## Tb927.9.8740 Double RNA binding domain protein 3, Trypanosoma brucei

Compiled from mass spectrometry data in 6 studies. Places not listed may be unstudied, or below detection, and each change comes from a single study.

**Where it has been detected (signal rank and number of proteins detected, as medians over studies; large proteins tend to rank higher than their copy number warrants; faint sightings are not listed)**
* cultured cells	#260 of 3700 (4 studies, 210 to 320)
* bloodstream form	#360 of 3900 (1 study)

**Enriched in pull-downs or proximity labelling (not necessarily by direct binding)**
* PABP1-TurboID pull-down vs untagged wild-type control [streptavidin pull-downs of biotinylated proteins from Trypanosoma brucei bloodstream-form cells]: quantified only in PABP1 bait (n=3)